# CELE_F45D11.15, B30.2/SPRY domain-containing protein, Caenorhabditis elegans [G5EFS5]

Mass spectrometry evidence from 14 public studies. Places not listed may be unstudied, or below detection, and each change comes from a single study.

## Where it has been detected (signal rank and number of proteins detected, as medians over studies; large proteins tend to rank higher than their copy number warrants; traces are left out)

dauer larva  no. 28 of 3100 (1 study)
L4 larva  no. 70 of 1700 (1 study)
whole organism  no. 760 of 4100 (4 studies, 370 to 1400)
whole worm  no. 600 of 1400 (1 study)
whole body  no. 1600 of 4900 (4 studies, 220 to 3100)
whole animal  no. 1600 of 4300 (1 study)

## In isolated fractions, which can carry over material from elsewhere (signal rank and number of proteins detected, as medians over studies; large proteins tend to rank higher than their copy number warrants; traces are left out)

whole animal, insoluble fraction  no. 660 of 3900 (1 study)

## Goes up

GCN1 mutant vs wild type, young — polysome fraction of Caenorhabditis elegans — 1.8x (n=3)
daf-2(e1370) vs wild type, both at day 15 of adulthood — whole adult C. elegans worms — 19x (n=4)
Pseudomonas aeruginosa PA14 infection vs E. coli OP50 in wild-type worms — whole adult Caenorhabditis elegans wild-type N2 worms — 31x (n=5)
Pseudomonas aeruginosa PA14 infection vs E. coli OP50 in npr-8 mutant worms — whole adult Caenorhabditis elegans npr-8 mutant worms — 17x (n=5)

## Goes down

tent-5(tm3504) mutant vs wild type — whole L4 larvae of Caenorhabditis elegans — 2.4x (n=8)
day 6 vs day 0, wild type — insoluble protein aggregates from Caenorhabditis elegans — 21x (n=3)
day 5 vs day 1 of adulthood, wild type — whole adult C. elegans worms — 2.8x (n=4)
day 15 vs day 1 of adulthood, wild type — whole adult C. elegans worms — 12x (n=4)
rpn-6 RNAi vs empty vector RNAi — whole day 5 adult Caenorhabditis elegans worms — 1.7x (n=3)

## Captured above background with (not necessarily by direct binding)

anti-Lys48-linked polyubiquitin IP vs anti-FLAG control IP — immunoprecipitates from wild-type Caenorhabditis elegans at day 5 of adulthood — quantified only in K48 polyUb IP (n=3)
Sip1 pull-down vs pre-immune serum control, at 37 °C — antiserum co-immunoprecipitations from lysate of mixed-stage Caenorhabditis elegans worms — 2.5x (n=3)
Hsp16.2 pull-down vs pre-immune serum control, at 37 °C — antiserum co-immunoprecipitations from lysate of mixed-stage Caenorhabditis elegans worms — 2.8x (n=3)